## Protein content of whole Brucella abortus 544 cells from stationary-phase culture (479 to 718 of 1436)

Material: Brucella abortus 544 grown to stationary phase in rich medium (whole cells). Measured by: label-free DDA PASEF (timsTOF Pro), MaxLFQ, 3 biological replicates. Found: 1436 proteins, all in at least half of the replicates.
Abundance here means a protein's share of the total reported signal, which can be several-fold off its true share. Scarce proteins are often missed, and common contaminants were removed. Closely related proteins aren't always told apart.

| rank | gene name | protein id | protein | abundance (ppm) |
| --- | --- | --- | --- | --- |
| 479 | tolA | Q2YRD6 | Proline-rich region:Proline-rich extensin:Histamine H3 receptor | 470 |
| 480 | gcvP | Q2YKX9 | Glycine dehydrogenase (decarboxylating) | 470 |
| 481 | BAB1_0128 | Q2YNX3 | S-(hydroxymethyl)glutathione dehydrogenase | 470 |
| 482 | gnd | Q2YJ89 | 6-phosphogluconate dehydrogenase, decarboxylating | 470 |
| 483 | BAB2_0648 | Q2YKL1 | Uncharacterized protein | 470 |
| 484 | glnB | Q2YQ66 | Nitrogen regulatory protein P-II | 470 |
| 485 | BAB1_2092 | Q2YQY4 | Flagellar transcriptional regulator FtcR | 470 |
| 486 | accC | Q2YNP3 | Biotin carboxylase | 470 |
| 487 | hpf | Q2YP11 | Ribosome hibernation promoting factor | 460 |
| 488 | bpt | Q2YNA4 | Aspartate/glutamate leucyltransferase | 460 |
| 489 | BAB1_0009 | Q2YPL7 | Bacterial extracellular solute-binding protein, family 5 | 460 |
| 490 | BAB1_1464 | Q2YM39 | Antifreeze protein, type I | 460 |
| 491 | BAB2_0335 | Q2YIG7 | NADH:flavin oxidoreductase/NADH oxidase | 460 |
| 492 | hslU | Q2YQZ4 | ATP-dependent protease ATPase subunit HslU | 460 |
| 493 | amn | Q2YMW4 | AMP nucleosidase | 460 |
| 494 | pdxJ | Q2YQM7 | Pyridoxine 5'-phosphate synthase | 460 |
| 495 | BAB2_0947 | Q2YJU4 | Lipase | 460 |
| 496 | BAB1_0440 | Q2YMD5 | 3-methylmercaptopropionyl-CoA dehydrogenase | 460 |
| 497 | gyrB | Q2YNX7 | DNA gyrase subunit B | 460 |
| 498 | ppdK | Q2YMM9 | Pyruvate, phosphate dikinase | 460 |
| 499 | pntA | Q2YIM6 | NAD(P) transhydrogenase subunit alpha part 1 | 460 |
| 500 | serA-2 | Q2YK82 | D-3-phosphoglycerate dehydrogenase | 460 |
| 501 | gyrA | Q2YPY2 | DNA gyrase subunit A | 450 |
| 502 | BAB1_0108 | Q2YNV7 | Cyclic beta 1-2 glucan synthetase | 450 |
| 503 | BAB1_0211 | Q2YP63 | Aldehyde dehydrogenase | 450 |
| 504 | hisD | Q2YPB8 | Histidinol dehydrogenase | 450 |
| 505 | BAB1_0018 | Q2YPN9 | Biotin/lipoyl attachment:Biotin-requiring enzyme, attachment site:Carbamoyl-phosphate synthase L chain, ATP-binding:Carbamoyl | 450 |
| 506 | trx-2 | Q2YL61 | Thioredoxin | 450 |
| 507 | murG | Q2YLY5 | UDP-N-acetylglucosamine--N-acetylmuramyl-(pentapeptide) pyrophosphoryl-undecaprenol N-acetylglucosamine transferase | 450 |
| 508 | hflC | Q2YS25 | Protein HflC | 450 |
| 509 | BAB2_1108 | Q2YJE9 | Putative integral membrane protein | 450 |
| 510 | BAB1_2006 | Q2YR63 | Response regulator receiver:Transcriptional regulatory protein, C terminal | 450 |
| 511 | BAB1_0663 | Q2YMY4 | Conserved domain protein | 450 |
| 512 | BAB1_1616 | Q2YRB9 | DegT/DnrJ/EryC1/StrS aminotransferase | 450 |
| 513 | BAB2_1035 | Q2YJL5 | Aldehyde dehydrogenase | 450 |
| 514 | BAB1_1837 | Q2YLK1 | Carbonic anhydrase | 450 |
| 515 | BAB1_0963 | Q2YNS2 | Outer membrane efflux protein | 440 |
| 516 | ilvB | Q2YS32 | Acetolactate synthase | 440 |
| 517 | tpiA-1 | Q2YRR7 | Triosephosphate isomerase | 440 |
| 518 | BAB1_1781 | Q2YLD7 | DEAD/DEAH box helicase:Helicase, C-terminal:ATP/GTP-binding site motif A (P-loop):Aldehyde dehydrogenase | 440 |
| 519 | BAB2_0620 | Q2YKN7 | Uncharacterized protein | 440 |
| 520 | psd | Q2YMI0 | Phosphatidylserine decarboxylase proenzyme | 440 |
| 521 | BAB1_0295 | Q2YPE0 | HTH cro/C1-type domain-containing protein | 440 |
| 522 | argS | Q2YNJ9 | Arginine--tRNA ligase | 440 |
| 523 | pdxH | Q2YMD1 | Pyridoxine/pyridoxamine 5'-phosphate oxidase | 440 |
| 524 | BAB1_2017 | Q2YR55 | DUF3108 domain-containing protein | 430 |
| 525 | BAB1_2093 | Q2YQY3 | histidine kinase | 430 |
| 526 | ccoO | Q2YM83 | Cytochrome c heme-binding site:Cytochrome C oxidase, mono-heme subunit/FixO | 430 |
| 527 | BAB1_0327 | Q2YPH7 | ADP/GDP-polyphosphate phosphotransferase | 430 |
| 528 | purA | Q2YQI5 | Adenylosuccinate synthetase | 430 |
| 529 | BAB2_0281 | Q2YLC0 | ATP/GTP-binding site motif A (P-loop):ABC transporter:AAA ATPase | 430 |
| 530 | BAB2_0233 | Q2YIK8 | Heme transporter BhuA | 430 |
| 531 | aspS | Q2YNA7 | Aspartate--tRNA(Asp/Asn) ligase | 430 |
| 532 | BAB1_0657 | Q2YMZ0 | histidinol-phosphate transaminase | 430 |
| 533 | rpe | Q2YNI8 | Ribulose-phosphate 3-epimerase | 430 |
| 534 | vjbR | Q2YJ50 | HTH-type quorum sensing-dependent transcriptional regulator VjbR | 430 |
| 535 | BAB1_1322 | Q2YQL1 | Co-chaperone DjlA N-terminal domain-containing protein | 430 |
| 536 | rph | Q2YP33 | Ribonuclease PH | 430 |
| 537 | BAB1_0242 | Q2YP94 | Mandelate racemase/muconate lactonizing enzyme | 430 |
| 538 | BAB2_0702 | Q2YKF8 | Oligopeptide transport system permease protein OppC | 430 |
| 539 | murC | Q2YLY6 | UDP-N-acetylmuramate--L-alanine ligase | 430 |
| 540 | xylF | Q2YJE8 | D-xylose-binding periplasmic protein | 430 |
| 541 | BAB1_0149 | Q2YP21 | tRNA/rRNA methyltransferase (SpoU) | 420 |
| 542 | BAB1_0669 | Q2YN14 | NYN domain-containing protein | 420 |
| 543 | rnd | Q2YNA8 | Ribonuclease D | 420 |
| 544 | BAB1_0486 | Q2YMJ5 | 3-oxoacyl-[acyl-carrier-protein] synthase 2 | 420 |
| 545 | nuoC | Q2YNC7 | NADH-quinone oxidoreductase subunit C | 420 |
| 546 | BAB2_0214 | Q2YIH0 | Acyl-CoA dehydrogenase:Acyl-CoA dehydrogenase, C-terminal:Acyl-CoA dehydrogenase, central domain:Acyl-CoA dehydrogenase, N-te | 420 |
| 547 | BAB1_1036 | Q2YQ54 | Malic oxidoreductase:Phosphate acetyl/butaryl transferase | 420 |
| 548 | BAB1_2160 | Q2YQS2 | Methionine adenosyltransferase | 420 |
| 549 | BAB2_0010 | Q2YL99 | DUF922 domain-containing protein | 420 |
| 550 | BAB2_0703 | Q2YKF7 | Nickel import system ATP-binding protein NikD | 420 |
| 551 | argD | Q2YPH3 | Acetylornithine aminotransferase | 420 |
| 552 | purC | Q2YNG1 | Phosphoribosylaminoimidazole-succinocarboxamide synthase | 420 |
| 553 | BAB1_1900 | Q2YLQ2 | Succinate dehydrogenase iron-sulfur subunit | 410 |
| 554 | BAB1_1513 | Q2YRM7 | Glutathione S-transferase, N-terminal:Glutathione S-transferase, C-terminal | 410 |
| 555 | BAB2_0301 | Q2YIM0 | Probable branched-chain-amino-acid aminotransferase | 410 |
| 556 | leuB | Q2YL58 | 3-isopropylmalate dehydrogenase | 410 |
| 557 | pyrG | Q2YPU8 | CTP synthase | 410 |
| 558 | yidC | Q2YJR2 | Membrane protein insertase YidC | 410 |
| 559 | galU | Q2YIT3 | UTP--glucose-1-phosphate uridylyltransferase | 410 |
| 560 | BAB1_0399 | Q2YMA4 | Arsenate reductase | 410 |
| 561 | glyS | Q2YME2 | Glycine--tRNA ligase beta subunit | 410 |
| 562 | BAB2_0250 | Q2YJ02 | Bacterial regulatory protein LacI, HTH motif:Periplasmic binding protein/LacI transcriptional regulator | 410 |
| 563 | BAB1_0723 | Q2YN67 | Aminoacyl-tRNA synthetase, class I:Glutathione S-transferase, N-terminal | 410 |
| 564 | BAB2_0854 | Q2YK26 | Peptidase family T4 | 410 |
| 565 | nuoG | Q2YNF7 | NADH-quinone oxidoreductase | 410 |
| 566 | accA | Q2YR39 | Acetyl-coenzyme A carboxylase carboxyl transferase subunit alpha | 400 |
| 567 | leuC | Q2YLP7 | 3-isopropylmalate dehydratase large subunit | 400 |
| 568 | BAB1_0322 | Q2YPE7 | Secretion protein HlyD | 400 |
| 569 | rplM | Q2YND8 | Large ribosomal subunit protein uL13 | 400 |
| 570 | BAB1_2023 | Q2YR49 | Cobaltochelatase subunit CobS | 400 |
| 571 | BAB1_1391 | Q2YQP0 | Two pore domain potassium channel family protein | 400 |
| 572 | BAB1_1040 | Q2YQ50 | Mce4/Rv3499c/MTV023.06c protein | 400 |
| 573 | hisC | Q2YR81 | Histidinol-phosphate aminotransferase | 400 |
| 574 | BAB1_0837 | Q2YNE8 | Beta-lactamase-like | 400 |
| 575 | gcvT | Q2YKY1 | aminomethyltransferase | 400 |
| 576 | accD | Q2YQW8 | Acetyl-coenzyme A carboxylase carboxyl transferase subunit beta | 400 |
| 577 | BAB2_0050 | Q2YIE9 | Heat shock protein Hsp20 | 400 |
| 578 | hemC | Q2YLM5 | Porphobilinogen deaminase | 400 |
| 579 | BAB1_2159 | Q2YQS3 | Helix-turn-helix motif | 400 |
| 580 | BAB1_0077 | Q2YNV0 | Putative pterin-4-alpha-carbinolamine dehydratase | 390 |
| 581 | mutL | Q2YIH2 | DNA mismatch repair protein MutL | 390 |
| 582 | BAB1_1719 | Q2YRC7 | Thiamine-phosphate pyrophosphorylase, putative | 390 |
| 583 | BAB2_0574 | Q2YKS4 | DUF1127 domain-containing protein | 390 |
| 584 | BAB1_0897 | Q2YNJ8 | Antifreeze protein, type I | 390 |
| 585 | BAB1_0100 | Q2YNW5 | Transcriptional regulator, putative | 390 |
| 586 | BAB1_0005 | Q2YPM1 | Pyridine nucleotide-disulphide oxidoreductase, class I:D-isomer specific 2-hydroxyacid dehydrogenase, NAD binding domain | 390 |
| 587 | BAB1_1725 | Q2YRC1 | Uncharacterized protein | 390 |
| 588 | rlpA | Q2YQ81 | Endolytic peptidoglycan transglycosylase RlpA | 380 |
| 589 | BAB2_0502 | Q2YKZ2 | ATP/GTP-binding site motif A (P-loop):Substrate-binding region of ABC-type glycine betaine transport system | 380 |
| 590 | BAB1_0827 | Q2YNF8 | NADH-quinone oxidoreductase subunit F | 380 |
| 591 | lptD | Q2YN48 | LPS-assembly protein LptD | 380 |
| 592 | acsA | Q2YLH5 | Acetyl-coenzyme A synthetase | 380 |
| 593 | BAB1_0113 | Q2YNY6 | Short-chain dehydrogenase/reductase SDR:Glucose/ribitol dehydrogenase | 380 |
| 594 | BAB1_1293 | Q2YM74 | Homoserine dehydrogenase | 380 |
| 595 | BAB2_0677 | Q2YKI2 | ABM domain-containing protein | 380 |
| 596 | gatC | Q2YKL4 | Aspartyl/glutamyl-tRNA(Asn/Gln) amidotransferase subunit C | 380 |
| 597 | mgsA | Q2YJP0 | Methylglyoxal synthase | 380 |
| 598 | BAB2_0388 | Q2YIX5 | Uncharacterized protein | 370 |
| 599 | proS | Q2YNE3 | Proline--tRNA ligase | 370 |
| 600 | eryB | Q2YIQ2 | D-erythritol 1-phosphate dehydrogenase | 370 |
| 601 | BAB1_0286 | Q2YPB7 | DUF2948 family protein | 370 |
| 602 | pyk | Q2YRY5 | Pyruvate kinase | 370 |
| 603 | BAB2_0251 | Q2YJ01 | TrkA potassium uptake protein:D-isomer specific 2-hydroxyacid dehydrogenase, catalytic domain:D-isomer specific 2-hydroxyacid | 370 |
| 604 | gmk | Q2YMJ2 | Guanylate kinase | 370 |
| 605 | nagB | Q2YJ13 | Sugar isomerase (SIS) | 370 |
| 606 | topA | Q2YKM3 | DNA topoisomerase 1 | 370 |
| 607 | BAB2_0198 | Q2YJ30 | Pseudouridine synthase | 370 |
| 608 | pepF | Q2YIP4 | Peptidase M3:Neutral zinc metallopeptidases, zinc-binding region | 370 |
| 609 | glk | Q2YJN9 | Glucokinase | 360 |
| 610 | BAB1_0187 | Q2YP52 | Lectin-like protein BA14k | 360 |
| 611 | carA | Q2YM22 | Carbamoyl phosphate synthase small chain | 360 |
| 612 | fbp | Q2YIQ9 | Fructose-1,6-bisphosphatase class 1 | 360 |
| 613 | lexA | Q2YRR1 | LexA repressor | 360 |
| 614 | BAB1_1634 | Q2YQ97 | Short-chain dehydrogenase/reductase SDR:Glucose/ribitol dehydrogenase | 360 |
| 615 | dcp | Q2YL46 | Peptidase M3:Neutral zinc metallopeptidases, zinc-binding region | 360 |
| 616 | cfa | Q2YMH3 | SAM (And some other nucleotide) binding motif:Generic methyltransferase:Cyclopropane-fatty-acyl-phospholipid synthase | 360 |
| 617 | BAB2_0811 | Q2YK67 | Bacterial regulatory protein, GntR family | 360 |
| 618 | BAB1_1874 | Q2YLN6 | Aspartokinase | 360 |
| 619 | BAB2_0560 | Q2YKT8 | HTH marR-type domain-containing protein | 360 |
| 620 | BAB2_0099 | Q2YJ97 | Lipopolysaccharide biosynthesis | 360 |
| 621 | ubiH | Q2YKJ2 | Phosphofructokinase:Flavoprotein monooxygenase:Aromatic-ring hydroxylase | 360 |
| 622 | BAB2_0740 | Q2YKC2 | Nitroreductase domain-containing protein | 360 |
| 623 | nuoD | Q2YNG0 | NADH-quinone oxidoreductase subunit D | 360 |
| 624 | BAB1_0019 | Q2YPN8 | Carboxyl transferase family | 350 |
| 625 | BAB2_0523 | Q2YKX1 | IolB protein KO: K03337 IolB protein | 350 |
| 626 | BAB1_0962 | Q2YNS3 | Protein-L-isoaspartate O-methyltransferase | 350 |
| 627 | secA | Q2YLU0 | Protein translocase subunit SecA | 350 |
| 628 | BAB1_1433 | Q2YPT0 | CreA family protein | 350 |
| 629 | trpD | Q2YRR5 | Anthranilate phosphoribosyltransferase | 350 |
| 630 | recA | Q2YRU7 | Protein RecA | 350 |
| 631 | pheA | Q2YPM5 | prephenate dehydratase | 350 |
| 632 | BAB1_0946 | Q2YNQ7 | Esterase/lipase/thioesterase, active site | 350 |
| 633 | BAB1_0107 | Q2YNV8 | ATP/GTP-binding site motif A (P-loop):ABC transporter:AAA ATPase | 350 |
| 634 | BAB2_0074 | Q2YIT0 | Band 7 protein:Stomatin | 350 |
| 635 | prfA | Q2YLN8 | Peptide chain release factor 1 | 350 |
| 636 | map | Q2YRG0 | Methionine aminopeptidase | 350 |
| 637 | pip | Q2YPG0 | Proline iminopeptidase | 350 |
| 638 | hisE | Q2YQY7 | Phosphoribosyl-ATP pyrophosphatase | 350 |
| 639 | BAB1_1723 | Q2YRC3 | Inositol-1-monophosphatase | 350 |
| 640 | rsh | Q2YN11 | GTP pyrophosphokinase rsh | 350 |
| 641 | hisB | Q2YQZ2 | Imidazoleglycerol-phosphate dehydratase | 350 |
| 642 | recN | Q2YLZ5 | DNA repair protein RecN | 340 |
| 643 | BAB2_0077 | Q2YIP7 | Homospermidine synthase | 340 |
| 644 | ligA | Q2YLZ6 | DNA ligase | 340 |
| 645 | BAB1_1327 | Q2YQK5 | Dynamin:ATP/GTP-binding site motif A (P-loop):Cobalamin synthesis protein/P47K | 340 |
| 646 | BAB1_0095 | Q2YNX0 | Periplasmic protein thiol:disulfide oxidoreductase DsbE:Thioredoxin type domain:Thioredoxin domain 2 | 340 |
| 647 | BAB1_0139 | Q2YNZ5 | Nitrogen-fixing NifU, C-terminal | 340 |
| 648 | BAB2_0448 | Q2YL42 | Cytoplasmic protein | 340 |
| 649 | nrdE | Q2YJZ3 | Ribonucleoside-diphosphate reductase | 340 |
| 650 | BAB1_1617 | Q2YRB8 | Oxidoreductase, N-terminal:Oxidoreductase, C-terminal | 340 |
| 651 | BAB2_0652 | Q2YKK7 | Blue-light-activated histidine kinase | 330 |
| 652 | BAB1_0430 | Q2YMA8 | TPR repeat | 330 |
| 653 | BAB2_0999 | Q2YJQ0 | Selenoprotein W-related | 330 |
| 654 | BAB1_1754 | Q2YRZ2 | DUF465 domain-containing protein | 330 |
| 655 | BAB1_0241 | Q2YP95 | ATP/GTP-binding site motif A (P-loop):ABC transporter:AAA ATPase | 330 |
| 656 | BAB1_1423 | Q2YPU0 | Stringent starvation protein B | 330 |
| 657 | nusB | Q2YNC5 | Transcription antitermination protein NusB | 330 |
| 658 | fliY | Q2YKU0 | Solute-binding protein/glutamate receptor:Bacterial extracellular solute-binding protein, family 3 | 330 |
| 659 | BAB2_1146 | Q2YJB6 | Putative binding protein BAB2_1146 | 330 |
| 660 | pepN | Q2YMX0 | Aminopeptidase N | 330 |
| 661 | BAB1_0364 | Q2YPK8 | ATP/GTP-binding site motif A (P-loop):Saccharopine dehydrogenase | 320 |
| 662 | lldD | Q2YIU5 | FMN-dependent alpha-hydroxy acid dehydrogenase:FMN/related compound-binding core | 320 |
| 663 | phoU | Q2YQT7 | Phosphate-specific transport system accessory protein PhoU | 320 |
| 664 | BAB1_0858 | Q2YNG5 | Lipoprotein, putative | 320 |
| 665 | BAB1_0887 | Q2YNK6 | Bacterial regulatory proteins, AsnC family | 320 |
| 666 | BAB1_0927 | Q2YNP0 | DSBA oxidoreductase | 320 |
| 667 | BAB1_0032 | Q2YPM7 | Hit1 protein | 320 |
| 668 | BAB2_0869 | Q2YK11 | Secretion protein HlyD | 320 |
| 669 | BAB1_1077 | Q2YQ16 | Acetyl-CoA hydrolase/transferase | 320 |
| 670 | BAB1_0593 | Q2YMR4 | Esterase/lipase/thioesterase, active site:Prolyl oligopeptidase:Prolyl oligopeptidase serine protease (S9A):Prolyl endopeptid | 320 |
| 671 | BAB1_0069 | Q2YPR0 | Outer membrane protein | 320 |
| 672 | BAB1_0317 | Q2YPF2 | Arginine/ornithine transport operon protein aot | 320 |
| 673 | BAB2_0518 | Q2YKX6 | Bifunctional protein PutA | 320 |
| 674 | rne | Q2YNN7 | Ribonuclease E | 320 |
| 675 | BAB1_0606 | Q2YMT6 | DUF1214 domain-containing protein | 320 |
| 676 | BAB1_0864 | Q2YNJ3 | HpcH/HpaI aldolase | 320 |
| 677 | hemB | Q2YNA2 | Delta-aminolevulinic acid dehydratase | 320 |
| 678 | BAB1_0955 | Q2YNS8 | DEAD-box ATP-dependent RNA helicase RhpA | 320 |
| 679 | BAB1_1364 | Q2YQC4 | ATP/GTP-binding site motif A (P-loop):ABC transporter:AAA ATPase | 320 |
| 680 | rbfA | Q2YQR6 | Ribosome-binding factor A | 310 |
| 681 | BAB1_0358 | Q2YPI3 | Esterase/lipase/thioesterase, active site | 310 |
| 682 | atpC | Q2YLE7 | ATP synthase epsilon chain | 310 |
| 683 | BAB1_0439 | Q2YMD6 | Enoyl-CoA hydratase/isomerase | 310 |
| 684 | secF | Q2YQF9 | Multifunctional fusion protein | 310 |
| 685 | BAB2_0990 | Q2YJQ8 | AMP nucleosidase | 310 |
| 686 | BAB2_0423 | Q2YJ42 | Bacterial regulatory protein, GntR family | 310 |
| 687 | BAB2_0446 | Q2YL44 | Proline-rich extensin | 310 |
| 688 | purS | Q2YNG2 | Phosphoribosylformylglycinamidine synthase subunit PurS | 310 |
| 689 | BAB1_0244 | Q2YP92 | Oxidoreductase, N-terminal | 300 |
| 690 | BAB1_1111 | Q2YPZ2 | Luciferase-like monooxygenase | 300 |
| 691 | BAB1_0273 | Q2YPA0 | HTH cro/C1-type domain-containing protein | 300 |
| 692 | BAB1_0061 | Q2YPR8 | CopG family transcriptional regulator | 300 |
| 693 | gshb | Q2YQU6 | Glutathione synthetase | 300 |
| 694 | BAB1_2096 | Q2YQY0 | PTS system fructose subfamily IIA component | 300 |
| 695 | ettA | Q2YM29 | Energy-dependent translational throttle protein EttA | 300 |
| 696 | BAB1_1890 | Q2YLR2 | YCII-related domain | 300 |
| 697 | BAB1_1803 | Q2YLF0 | Bacterial regulatory protein, GntR family | 300 |
| 698 | fur | Q2YRK0 | Ferric uptake regulation protein | 300 |
| 699 | rbsA-3 | Q2YIY4 | ATP/GTP-binding site motif A (P-loop):ABC transporter:AAA ATPase:Phosphoribulokinase | 300 |
| 700 | rpoZ | Q2YN12 | DNA-directed RNA polymerase subunit omega | 300 |
| 701 | murF | Q2YM67 | UDP-N-acetylmuramoyl-tripeptide--D-alanyl-D-alanine ligase | 300 |
| 702 | BAB1_1836 | Q2YLK2 | Lytic murein transglycosylase, putative | 300 |
| 703 | BAB2_0427 | Q2YJ40 | ABC transporter, periplasmic substrate-binding protein | 300 |
| 704 | ddl | Q2YLY8 | D-alanine--D-alanine ligase | 300 |
| 705 | BAB2_0642 | Q2YKL7 | Acyl-CoA dehydrogenase:Acyl-CoA dehydrogenase, C-terminal:Acyl-CoA dehydrogenase, central domain | 300 |
| 706 | BAB1_1966 | Q2YLV4 | Cys/Met metabolism pyridoxal-phosphate-dependent enzymes | 300 |
| 707 | BAB1_0880 | Q2YNH8 | Haloacid dehalogenase/epoxide hydrolase:Haloacid dehalogenase-like hydrolase:HAD-superfamily hydrolase, subfamily IIB:HAD-sup | 300 |
| 708 | serC | Q2YQI1 | phosphoserine transaminase | 300 |
| 709 | BAB2_1163 | Q2YJA3 | NifH/frxC family:ATPase, ParA type | 300 |
| 710 | BAB2_0345 | Q2YL59 | UPF0434 protein BAB2_0345 | 300 |
| 711 | clpA | Q2YRJ4 | Chaperonin clpA/B:ATP/GTP-binding site motif A (P-loop):AAA ATPase:AAA ATPase, central region:Clp, N terminal | 300 |
| 712 | rpoH | Q2YRK3 | RNA polymerase sigma factor RpoH | 300 |
| 713 | BAB1_0974 | Q2YNT6 | Gamma-butyrobetaine hydroxylase-like N-terminal domain-containing protein | 290 |
| 714 | clpX | Q2YPX2 | ATP-dependent Clp protease ATP-binding subunit ClpX | 290 |
| 715 | BAB2_0203 | Q2YJ28 | Patatin | 290 |
| 716 | BAB2_0172 | Q2YII7 | Pyruvate dehydrogenase complex repressor | 290 |
| 717 | BAB1_1016 | Q2YQ74 | Beta-lactamase-like | 290 |
| 718 | BAB2_0654 | Q2YKK5 | Lipase | 290 |